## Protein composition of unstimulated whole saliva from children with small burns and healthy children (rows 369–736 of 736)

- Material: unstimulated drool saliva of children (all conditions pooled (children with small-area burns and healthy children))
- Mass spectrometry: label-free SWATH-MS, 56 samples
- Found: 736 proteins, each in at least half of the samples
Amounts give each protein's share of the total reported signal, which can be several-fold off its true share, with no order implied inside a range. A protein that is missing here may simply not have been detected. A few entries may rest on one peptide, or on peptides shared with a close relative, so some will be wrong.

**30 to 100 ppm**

- ACTR3
- ADGRG2
- ADGRG6
- AKR1A1
- ALDOA
- ANXA6
- APOA2
- APOD
- APOM
- APRT
- AQP5
- ARF4
- ARSA
- ASAH1
- BST1
- C11orf54
- C1S
- C4A
- C6
- C7
- CALCOCO1
- CAPG
- CD177
- CD5L
- CEACAM8
- CFI
- COL1A1
- CPM
- CPNE3
- CPPED1
- CRABP2
- CRIM1
- CRK
- CRKL
- CTSH
- CTSS
- DCD
- DSC1
- DST
- EFEMP1
- EFHD2
- ENDOD1
- ENDOU
- ENPP2
- F11R
- FAM3C
- FERMT3
- FLNB
- FNTA
- FTL
- FURIN
- FZD2
- G6PD
- GGCT
- GNS
- GRB2
- GSR
- GSTO1
- H1-4
- H2BC14
- HEBP2
- HPRT1
- HSP90AA1
- HSP90B1
- HSPA1L
- HSPA4
- HTRA1
- ICAM3
- IDE
- IGHV1-2
- IGHV1-69
- IGHV3-11
- IGHV3-13
- IGHV3-35
- IGHV3-38
- IGHV3-64
- IGHV4-61
- IGKV1-17
- IGKV1-33
- IGKV3-11
- IGKV3-7
- IGKV6-21
- IGLV1-44
- IGLV2-18
- IGLV3-1
- IGLV3-10
- IGLV3-19
- IGLV3-25
- IGLV3-9
- IGLV5-45
- IGLV7-46
- IGLV8-61
- IGLV9-49
- IL18
- IL6ST
- ITIH1
- ITLN1
- JUP
- KLK14
- KLK8
- KRT19
- KRT24
- KRT31
- KRT33B
- KRT34
- KRT35
- KRT36
- KRT38
- KRT6A
- KRT77
- KRT8
- KRT86
- KRTAP19-5
- LAMC1
- LMAN2
- LMNA
- LMNB1
- MANSC1
- MGAM
- MGP
- MIA3
- MIEN1
- MSMB
- MTMR2
- MUC1
- MYL12A
- NACA
- NAGK
- NAGLU
- NCSTN
- NECTIN2
- NECTIN4
- NIPAL3
- NME1
- NSF
- OAF
- OPRPN
- OSTF1
- PDCD6
- PEBP4
- PFN1
- PGLYRP2
- PGM2
- PI3
- PIK3IP1
- PITHD1
- PLBD1
- PPL
- PPP1CA
- PROM1
- PROS1
- PSMA3
- PSMA5
- PSMB2
- PTPRC
- PTPRJ
- PYCARD
- RAB27A
- RALB
- RASGRP2
- RETN
- REXO2
- RHCG
- RNASE3
- RNPEP
- RPE
- RPL18
- RPL4
- RPL8
- RPS8
- S100A14
- S100A4
- SERPINA4
- SERPINA6
- SERPINA7
- SERPINB4
- SERPINB8
- SH3BGRL3
- SIAE
- SIRPA
- SKP1
- SLC44A4
- SOD2
- SOD3
- SPOCK2
- SPRR2F
- TBC1D30
- TFF1
- TMPRSS11B
- TP53I3
- TSPAN6
- TUBA1C
- UBE2V1
- VCP
- VSIG10L
- YWHAQ

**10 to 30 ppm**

- ABCC2
- ADH7
- AGRN
- ALAD
- ALOX12
- ANXA5
- APIP
- ATP5F1B
- B4GAT1
- BRK1
- BTN1A1
- C1RL
- CADM4
- CAPNS1
- CD82
- CD9
- CEACAM1
- CFHR1
- CLTC
- CORO1A
- CPA4
- DNASE1
- EEF1G
- ERP44
- FBLN5
- FCGR3A
- FCGR3B
- FKBP4
- FKBP5
- FTH1
- FZD1
- GCA
- GLA
- GNPDA1
- GOT2
- GUSB
- H1-5
- HDHD2
- HEXA
- HIVEP1
- HSPA2
- ICAM1
- ICOSLG
- IFITM2
- IGHV1-46
- IGHV1-8
- IGHV3-73
- IGHV3-74
- IGHV3-9
- IGKV1-13
- IGKV1-16
- IGKV1D-12
- IGKV1D-16
- IGKV1D-39
- IGKV6D-21
- IGLC7
- IGLV1-36
- IGLV4-69
- IGLV7-43
- IKBKB
- IL36A
- ITIH3
- KIF5B
- KPNB1
- KPRP
- KRT33A
- KRT7
- KRTAP3-1
- KRTAP3-2
- KRTAP6-1
- LAMP1
- LBP
- LCN15
- LDLR
- LHPP
- LPA
- LSM2
- LSM8
- LTBP1
- LYPD2
- MDH1
- MELTF
- MFGE8
- MMP7
- MMP8
- MUC4
- MUCL1
- MYADM
- NT5C2
- PIDD1
- PKP1
- PLA2G2A
- PLBD2
- PPP1R14B
- PPP3R1
- PRB3
- PRKCSH
- PSCA
- PTGDS
- PTPRF
- RAD23B
- RBM12
- RPIA
- RPL19
- RPS4X
- RRP1
- SCGB2A1
- SCGB2A2
- SELENBP1
- SERPINB5
- SERPINB7
- SEZ6L2
- SHROOM3
- SLC13A2
- SLC2A3
- SLC37A2
- SLC5A1
- SPINT2
- SPTBN1
- STX7
- STXBP2
- SUMF2
- SVEP1
- TACSTD2
- TIMP2
- TMPRSS11E
- TNC
- TSPAN1
- TUBB
- TUBB4B
- UFD1
- UTRN
- VCAM1
- VSNL1
- WFDC12

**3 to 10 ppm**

- ABRACL
- ADGRE2
- AGT
- APOE
- ASCC3
- CA1
- CALB2
- CAPNS2
- CAST
- CCL28
- CHL1
- FBLN1
- FCAR
- FLG2
- GALNT5
- GP2
- HADH
- HBD
- HRNR
- HSPA9
- IDI1
- KLKB1
- KRTAP11-1
- KRTAP2-1
- LAP3
- PLSCR1
- PPP2R1A
- PRAM1
- PRKAR1A
- PTMA
- PTPN6
- SORL1
- TFF2
- TMEM132A
- TWSG1
- TXNDC5
- VLDLR